Cobl domain-containing protein (COBLL1), Gallus gallus

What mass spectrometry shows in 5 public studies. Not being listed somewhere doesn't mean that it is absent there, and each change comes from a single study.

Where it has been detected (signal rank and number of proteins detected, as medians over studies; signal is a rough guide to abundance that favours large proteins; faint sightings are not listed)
  chondrogenic micromass culture  rank 1100 of 5900 (1 study)
  bursa of Fabricius (Gallus gallus with Reticuloendotheliosis virus)  rank 1200 of 5600 (1 study)
  embryonic fibroblasts  rank 910 of 2300 (1 study)
  liver  rank 2200 of 5300 (1 study)

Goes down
  day 15 vs day 1 of chondrogenic culture — chondrogenic micromass cultures from chicken embryonic limb bud chondroprogenitor cells — 2.2-fold (n=3)
  day 6 vs day 1 of chondrogenic culture — chondrogenic micromass cultures from chicken embryonic limb bud chondroprogenitor cells — 2.8-fold (n=3)

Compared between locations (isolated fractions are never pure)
  migrasomes (collagen) vs cell body — Gallus gallus embryo cells — 1.8-fold lower (n=3)
  migrasomes (trypsin) vs cell body — Gallus gallus embryo cells — 1.9-fold lower (n=2)